BCCIP, BRCA2 and CDKN1A-interacting protein in Homo sapiens (entries 1 to 270 of 810)

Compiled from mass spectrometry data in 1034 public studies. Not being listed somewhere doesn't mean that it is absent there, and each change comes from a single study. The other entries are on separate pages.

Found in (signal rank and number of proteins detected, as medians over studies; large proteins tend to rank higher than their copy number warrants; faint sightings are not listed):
  MUTZ-3 cells [#140 of 4200 (1 study)]
  HEK293T cells (Homo sapiens with Severe acute respiratory syndrome coronavirus 2) [#230 of 5200 (1 study)]
  143B cells [#450 of 4500 (1 study)]
  prostate tumor orthograft (Homo sapiens with Mus musculus) [#380 of 3000 (1 study)]
  epithelial cells [#390 of 2900 (1 study)]
  BeWo b30 cells [#470 of 4000 (1 study)]
  colon cancer cells [#600 of 6100 (1 study)]
  low-grade serous ovarian cancer cells [#450 of 3400 (1 study)]
  HEK293A cells [#530 of 4400 (1 study)]
  MDA-MB-231-LM2 cells [#620 of 5600 (1 study)]
  H1975 cells [#450 of 3000 (1 study)]
  osteosarcoma cells [#710 of 7100 (1 study)]
  DU145 cells [#690 of 6200 (2 studies, 520 to 860)]
  MelJuSo cells [#620 of 5000 (2 studies, 95 to 1200)]
  lymphoma cell lines [#860 of 9100 (1 study)]
  mammary epithelial and breast cancer cell lines [#600 of 4300 (1 study)]
  SET-2 cells [#710 of 5900 (1 study)]
  A375R cells [#700 of 5600 (1 study)]
  MDA-MB-415 cells [#600 of 4000 (1 study)]
  H460 cells [#650 of 4800 (2 studies, 380 to 930)]
  MM6 cells [#750 of 5900 (1 study)]
  SKM-1 cells [#760 of 6000 (1 study)]
  RKO cells [#720 of 5200 (9 studies, middle half 520 to 1100)]
  H1944 cells [#510 of 2700 (1 study)]
  PSN1 cells [#950 of 8900 (1 study)]
  RD cells [#900 of 7700 (2 studies, 700 to 1100)]
  Flp-In 293 cells [#910 of 7700 (1 study)]
  A375 cells [#810 of 5800 (15 studies, middle half 560 to 1000)]
  EGI-1 cells [#810 of 5800 (1 study)]
  HCT116 cells [#770 of 5100 (34 studies, middle half 600 to 890)]
  frontal lobe [#590 of 3000 (1 study)]
  HCC1937 cells [#700 of 4100 (1 study)]
  Huh7 xenograft tumor (Homo sapiens with Mus musculus) [#730 of 4400 (1 study)]
  OVCAR-8 cells [#850 of 6000 (3 studies, 840 to 1300)]
  OCI-Ly1 cells [#980 of 7900 (1 study)]
  A431/CCKBR cells [#650 of 3500 (1 study)]
  OMM2.5 cells [#640 of 3400 (1 study)]
  A1847 cells [#740 of 4400 (1 study)]
  A549-ACE2 cells [#850 of 5700 (3 studies, 610 to 1400)]
  LUHMES cells [#780 of 4700 (2 studies, 750 to 800)]
  SKOV3-IP1 cells [#910 of 6300 (1 study)]
  OCI-AML5 cells [#880 of 5900 (1 study)]
  A549-ACE2 cells (Homo sapiens with Severe acute respiratory syndrome-related coronavirus) [#870 of 5700 (1 study)]
  A549-ACE2 cells (Homo sapiens with Severe acute respiratory syndrome coronavirus 2) [#870 of 5700 (3 studies, 630 to 1500)]
  NCI-H929 cells [#1100 of 8500 (1 study)]
  PLB-985 cells [#910 of 5900 (1 study)]
  UT-7 cells [#910 of 5900 (1 study)]
  imBMEP-A cells [#710 of 3500 (1 study)]
  HFFF-TERT fibroblasts (Homo sapiens with human cytomegalovirus) [#910 of 5800 (1 study)]
  Panc-1 cells [#900 of 5600 (8 studies, middle half 860 to 990)]
  HT-29 cells [#1000 of 7100 (6 studies, 550 to 2300)]
  hematopoietic stem cells [#710 of 3500 (1 study)]
  GP2d cells [#960 of 6200 (1 study)]
  ES-2 cells [#840 of 4800 (1 study)]
  NB4 cells [#850 of 4900 (2 studies, 810 to 900)]
  PC-3 and PC-3M cells [#620 of 2600 (1 study)]
  NCI-H2030 cells [#920 of 5600 (2 studies, 450 to 1400)]
  pluripotent stem cells [#920 of 5600 (1 study)]
  ME-1 cells [#940 of 5800 (1 study)]
  umbilical vein endothelial cells [#930 of 5600 (4 studies, 740 to 2700)]
  HEL92.1.7 cells [#950 of 5800 (1 study)]
  SUM159PT cells [#930 of 5600 (6 studies, 510 to 1800)]
  hTERT RPE-1 cells [#1100 of 7100 (3 studies, 640 to 1400)]
  A2780 cells [#1100 of 7300 (3 studies, 880 to 1300)]
  JSQ-3 cells [#720 of 3300 (1 study)]
  SIG-M5 cells [#970 of 5800 (1 study)]
  HD-MB03 cells [#840 of 4300 (2 studies, 660 to 1000)]
  stem cell-derived islets [#870 of 4700 (1 study)]
  HCT-15 cells [#980 of 5900 (2 studies, 820 to 1100)]
  giant cell tumor of bone cells [#1100 of 7000 (1 study)]
  MKN cells [#610 of 2200 (1 study)]
  KG-1 cells [#1000 of 6000 (1 study)]
  SD-1 cells [#1000 of 5700 (1 study)]
  SF188 cells [#700 of 2800 (1 study)]
  LNCaP cells [#1000 of 6000 (7 studies, 780 to 1500)]
  HEK293 Flp-In cells [#1200 of 8400 (1 study)]
  trophectoderm-like cells [#1200 of 8600 (1 study)]
  LM3 cells [#980 of 5300 (1 study)]
  NT2 cells [#1100 of 6100 (2 studies, 860 to 1300)]
  A549 cells (Homo sapiens with Severe acute respiratory syndrome coronavirus 2) [#860 of 4100 (4 studies, 660 to 2600)]
  RD cells (Homo sapiens with Enterovirus A71) [#700 of 2600 (1 study)]
  SK-MEL-147 cells [#1200 of 8000 (1 study)]
  HEK293T cells [#1000 of 5300 (46 studies, middle half 760 to 1300)]
  PL-21 cells [#1000 of 5700 (1 study)]
  T-REx-293 cells [#1200 of 7100 (2 studies, 1000 to 1300)]
  Mono-Mac-6 cells [#1100 of 6000 (1 study)]
  cultured breast cell line [#1200 of 6900 (1 study)]
  HGEK-16 gingival keratinocytes (Homo sapiens with Aggregatibacter aphrophilus with Aggregatibacter actinomycetemcomitans) [#810 of 3300 (1 study)]
  ML-2 cells [#1100 of 5800 (1 study)]
  1321N1 cells [#1500 of 11000 (1 study)]
  Kasumi-1 cells [#950 of 4500 (3 studies, 880 to 2800)]
  mammary xenograft tumor (Homo sapiens with Mus musculus) [#1300 of 8100 (1 study)]
  NCI-H660 cells [#1400 of 9500 (1 study)]
  HGEK-16 gingival keratinocytes (Homo sapiens with Aggregatibacter actinomycetemcomitans) [#820 of 3300 (1 study)]
  UM-UC-3 cells [#920 of 4100 (2 studies, 680 to 1200)]
  OE19 cells [#820 of 3200 (1 study)]
  SK-N-BE(2)-C cells [#990 of 4700 (1 study)]
  KG-1a cells [#1100 of 6000 (1 study)]
  OECM-1 cells [#1200 of 6700 (1 study)]
  RS4;11 cells [#1100 of 5800 (1 study)]
  SK-BR-3 cells [#1100 of 5600 (3 studies, 870 to 1200)]
  hESC-derived organoids [#1200 of 7200 (1 study)]
  HAP1 cells [#1200 of 7100 (11 studies, middle half 1000 to 1800)]
  U-87 MG cells [#1300 of 7400 (3 studies, 1200 to 1500)]
  RC-K8 cells [#1300 of 7800 (1 study)]
  HBEC3-KT cells [#1000 of 4600 (1 study)]
  MNT-1 cells [#1100 of 5800 (2 studies, 300 to 2000)]
  HFE cells [#610 of 1700 (1 study)]
  MV4-11 cells [#1200 of 6700 (5 studies, 1100 to 3100)]
  induced pluripotent stem cells [#1300 of 7200 (19 studies, middle half 1100 to 1600)]
  MO3.13 cells [#840 of 3200 (1 study)]
  HepAD38 cells [#1000 of 4400 (1 study)]
  GSC456 glioblastoma stem cells [#1300 of 7000 (1 study)]
  cancer cell lines [#1300 of 6900 (2 studies, 580 to 2000)]
  BLM cells [#1300 of 7700 (1 study)]
  H4 cells [#1100 of 5100 (1 study)]
  H1792 cells [#820 of 2900 (1 study)]
  HGEK-16 gingival keratinocytes [#850 of 3100 (1 study)]
  HGEK-16 gingival keratinocytes (Homo sapiens with Aggregatibacter aphrophilus) [#880 of 3300 (1 study)]
  pancreatic cancer cells [#1200 of 6300 (3 studies, 860 to 2000)]
  293T cells (Homo sapiens with Severe acute respiratory syndrome coronavirus 2) [#1300 of 7600 (1 study)]
  NCI-H1975 cells [#1100 of 5500 (2 studies, 1000 to 1200)]
  U937 cells [#1200 of 5800 (5 studies, 1100 to 1700)]
  A431 cells [#1200 of 6200 (4 studies, 1000 to 1400)]
  SU-DIPGXIII cells [#790 of 2600 (1 study)]
  skin organoid epidermis [#1300 of 7100 (1 study)]
  NLF cells [#930 of 3600 (1 study)]
  HEK293 cells [#1200 of 5500 (51 studies, middle half 780 to 1600)]
  EOL-1 cells [#1200 of 5900 (1 study)]
  MOLM-13 cells [#1200 of 5800 (3 studies)]
  LS1034 cells [#1400 of 7900 (1 study)]
  OCI-AML3 cells [#1100 of 5100 (2 studies, 1000 to 1300)]
  A549 cells (Homo sapiens with Influenza A virus) [#1300 of 7100 (4 studies, 1300 to 1600)]
  Ishikawa cells [#1200 of 5400 (2 studies, 900 to 1400)]
  A549 cells [#1300 of 6200 (27 studies, middle half 1100 to 1600)]
  Caki-1 cells [#760 of 2300 (2 studies, 740 to 790)]
  WPMY-1 cells [#880 of 3100 (1 study)]
  H9 embryonic stem cells [#1100 of 4600 (1 study)]
  prostate cancer cells [#1300 of 7100 (3 studies, 1200 to 1400)]
  OPM-2 cells [#1400 of 8100 (1 study)]
  RCC4 cells [#1300 of 6300 (1 study)]
  SK-HEP-1 cells [#970 of 3600 (1 study)]
  SCaBER cells [#1200 of 5400 (1 study)]
  SeAx cells [#950 of 3500 (1 study)]
  neuroblastoma cells [#990 of 3800 (1 study)]
  HPNE cells [#1100 of 4900 (1 study)]
  CHLA-266 cells [#850 of 2700 (1 study)]
  Huh-7 Lunet cells [#840 of 2700 (1 study)]
  U2OS cells [#1100 of 5000 (19 studies, middle half 800 to 1500)]
  NUGC cells [#770 of 2200 (1 study)]
  QBI-293 cells [#1400 of 7000 (1 study)]
  MEG-01 cells [#1400 of 7300 (2 studies, 800 to 2000)]
  SCC61 cells [#940 of 3300 (1 study)]
  A549-hACE2 cells [#1300 of 6700 (1 study)]
  A549-hACE2 cells (Homo sapiens with Severe acute respiratory syndrome coronavirus 2) [#1300 of 6700 (1 study)]
  Ramos cells [#1100 of 4500 (5 studies, 610 to 3000)]
  Huh1 cells [#1300 of 5900 (2 studies, 720 to 1800)]
  cholangiocytes [#1400 of 7500 (1 study)]
  A549 cells (Homo sapiens with Simian adenovirus Y25 with Severe acute respiratory syndrome coronavirus 2) [#1300 of 6400 (1 study)]
  N/TERT keratinocytes [#1100 of 4700 (1 study)]
  ACHN cells [#980 of 3400 (1 study)]
  SK-MEL-239 cells [#1100 of 4700 (1 study)]
  mobilized peripheral blood CD34+ cells [#1500 of 8300 (1 study)]
  OE33 cells [#1100 of 4600 (2 studies, 370 to 1900)]
  Huh7 cells (Homo sapiens with Severe acute respiratory syndrome coronavirus 2) [#1300 of 5900 (2 studies, 1000 to 1500)]
  A549 cells (Homo sapiens with Human adenovirus C serotype 5) [#1300 of 5600 (1 study)]
  OVCAR-3 cells [#1500 of 7300 (3 studies, 1100 to 5100)]
  NALM-6 cells [#1500 of 8100 (1 study)]
  A549 cells (Homo sapiens with Influenza B virus) [#1200 of 5300 (1 study)]
  pancreatic cancer cell lines [#1000 of 3500 (1 study)]
  NCI-H1568 cells [#1400 of 7200 (1 study)]
  Jurkat cells [#1400 of 6200 (17 studies, middle half 1200 to 1700)]
  ChiPS4 cells [#1100 of 3900 (1 study)]
  K562 cells [#1400 of 6100 (21 studies, middle half 1000 to 1600)]
  SK-MEL-28 cells [#1800 of 11000 (1 study)]
  MM.1S cells [#1300 of 5600 (8 studies, middle half 770 to 1800)]
  HepG2 cells [#1400 of 6400 (18 studies, middle half 1100 to 1700)]
  SNU-387 cells [#1400 of 6300 (2 studies, 1000 to 1700)]
  JJN-3 cells [#1600 of 8400 (1 study)]
  AC16 cells [#1400 of 6500 (2 studies, 1300 to 1500)]
  colorectal cancer organoids [#1400 of 6300 (2 studies, 1300 to 1500)]
  iPSC-derived myoblasts [#1300 of 5700 (1 study)]
  EBC-1 cells [#1200 of 5000 (2 studies, 1000 to 1500)]
  ECRF24 cells [#1000 of 3300 (1 study)]
  HCC38 cells [#550 of 960 (1 study)]
  AMO-1 cells [#1300 of 5300 (1 study)]
  1BR3-hTERT cells [#1500 of 7400 (1 study)]
  embryonic stem cells [#1500 of 7200 (5 studies, 1300 to 2100)]
  luminal progenitor cells [#1400 of 5800 (1 study)]
  SW620 cells [#1400 of 6500 (5 studies, 840 to 1700)]
  leukemic stem/progenitor cells [#1600 of 7800 (1 study)]
  iPSC-derived cardiomyocyte differentiation culture [#1200 of 4400 (1 study)]
  HMy2.C1R cells [#1600 of 7700 (1 study)]
  SQ20B cells [#1000 of 3200 (1 study)]
  HUVEC-CS cells [#1400 of 5900 (1 study)]
  LS180 cells [#1900 of 11000 (1 study)]
  LP-1 cells [#1600 of 8100 (1 study)]
  MDA-MB-436 cells [#740 of 1600 (1 study)]
  JeKo-1 cells [#1400 of 5500 (1 study)]
  SK-N-BE(2) cells (Homo sapiens with Human alphaherpesvirus 3) [#1400 of 5600 (1 study)]
  keratinocytes [#1200 of 4200 (5 studies, 720 to 2400)]
  SNU-423 cells [#1500 of 6600 (1 study)]
  293T cells [#1400 of 5400 (2 studies, 1300 to 1400)]
  Expi293F cells [#1100 of 3400 (1 study)]
  neural progenitor cells [#1400 of 5700 (5 studies, 920 to 2300)]
  hCMEC/D3 cells [#1400 of 5500 (2 studies, 1300 to 1400)]
  triple-negative breast cancer cells [#880 of 2300 (1 study)]
  HK-2 cells (Homo sapiens with Severe acute respiratory syndrome coronavirus 2) [#1200 of 4300 (1 study)]
  HL-60 cells [#1300 of 4600 (6 studies, 850 to 1700)]
  NBL-S cells [#1200 of 3900 (1 study)]
  SNU-C5 cells (Homo sapiens with Escherichia coli) [#1800 of 9100 (1 study)]
  MIA PaCa-2 cells [#1400 of 5100 (13 studies, middle half 1200 to 1500)]
  RPE1 cells [#1100 of 3000 (5 studies, 270 to 1800)]
  PC-3 cells [#1500 of 6400 (9 studies, middle half 1200 to 1800)]
  MDA-MB-231 cells [#1300 of 4700 (33 studies, middle half 860 to 1700)]
  DLD-1 cells [#1200 of 3800 (9 studies, middle half 1000 to 1500)]
  SiHa cells [#720 of 1400 (1 study)]
  C-33 A cells [#710 of 1400 (1 study)]
  Huh7 cells [#1600 of 7200 (11 studies, middle half 1400 to 2100)]
  PANC-1 and stellate cell co-culture [#900 of 2200 (1 study)]
  cancer-associated fibroblasts [#1600 of 6700 (2 studies, 1400 to 1800)]
  SNU-C5 cells [#1700 of 8000 (1 study)]
  teratoma [#1100 of 3400 (1 study)]
  22Rv1 cells [#1400 of 5100 (7 studies, 220 to 1700)]
  PEER cells [#1100 of 3400 (1 study)]
  HPAF-II cells [#1200 of 3800 (2 studies)]
  2102Ep cells [#1100 of 3200 (1 study)]
  H1688 cells [#910 of 2200 (1 study)]
  KARPAS-45 cells [#1100 of 3400 (1 study)]
  MCF10A cells [#1500 of 5600 (9 studies, middle half 960 to 1700)]
  T24 cells [#1300 of 4400 (4 studies, 800 to 1600)]
  tumor pericytes [#1500 of 5600 (1 study)]
  SW1710 cells [#1000 of 2500 (1 study)]
  KM12SM cells [#1600 of 6700 (1 study)]
  cultured cancer cells [#1800 of 8300 (1 study)]
  KM12 cells [#1500 of 5500 (2 studies)]
  naive T cells [#1500 of 5400 (1 study)]
  BJ-5ta cells [#1600 of 6400 (1 study)]
  iPSC-derived cardiac cells [#1700 of 6800 (1 study)]
  SK-N-BE(2) cells [#1600 of 6600 (2 studies, 1400 to 1900)]
  HPB-ALL cells [#1200 of 3200 (1 study)]
  bone marrow mesenchymal stem cells [#1500 of 5500 (2 studies, 1100 to 1900)]
  dermal microvascular endothelial cells [#1700 of 6700 (2 studies, 1500 to 1900)]
  KMS-34 cells [#1400 of 4700 (1 study)]
  CCRF-CEM cells [#1200 of 3600 (1 study)]
  cervical squamous cell carcinoma cells [#1600 of 6300 (1 study)]
  iPSC-derived cardiomyocytes [#1600 of 6400 (4 studies, 710 to 4200)]
  Caki-2 cells [#1200 of 3300 (1 study)]
  HEL cells [#1500 of 5500 (1 study)]
  NCI-H1650 cells [#1200 of 3300 (1 study)]
  activated CD4+ T cells [#1200 of 3400 (1 study)]
  metastatic pancreatic ductal adenocarcinoma tumor [#1700 of 7000 (1 study)]
  LOUCY cells [#1300 of 3600 (1 study)]
  hTERT-BJ-5ta fibroblasts [#1000 of 2300 (1 study)]
  JHOC-5 cells [#1700 of 6900 (2 studies, 1600 to 1900)]
  BT12 cells [#1000 of 2400 (1 study)]
  SEM cells [#1900 of 8100 (1 study)]
  glioma stem cells [#1800 of 7000 (3 studies, 1000 to 4000)]
  ovarian clear cell carcinoma cells [#1600 of 6100 (1 study)]
  TEX cells [#1700 of 6800 (1 study)]
  LM2 cells [#1800 of 7400 (1 study)]
  iPS cells [#1200 of 3400 (5 studies, 930 to 2000)]
  Panc 10.05 cells [#1600 of 5500 (1 study)]
  HPDE cells [#1100 of 2500 (1 study)]
  THP-1 cells [#1500 of 5000 (16 studies, middle half 1400 to 2200)]
  PL45 cells [#1100 of 2500 (1 study)]
  ALL-SIL cells [#1200 of 3300 (1 study)]
  MEL202 R625G-DEG cells [#1900 of 7900 (1 study)]
  U1 cells (Homo sapiens with Human immunodeficiency virus 1) [#1700 of 6400 (1 study)]
  C3A cells [#1300 of 3400 (1 study)]